PC 19:1_22:6

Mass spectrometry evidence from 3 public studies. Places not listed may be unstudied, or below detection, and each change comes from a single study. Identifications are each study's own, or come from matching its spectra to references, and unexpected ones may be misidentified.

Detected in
* heart (Mus musculus); 1 study
* liver (Mus musculus); 1 study
* brain (Mus musculus); 1 study
* CD8+ T cells (Mus musculus); 1 study

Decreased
* liver of female fat-1 transgenic mice fed a high-fat diet | ethanol binge (5 g/kg, 9 h) vs saline, fat-1 mice on a high-fat diet | 2.8× (n=7)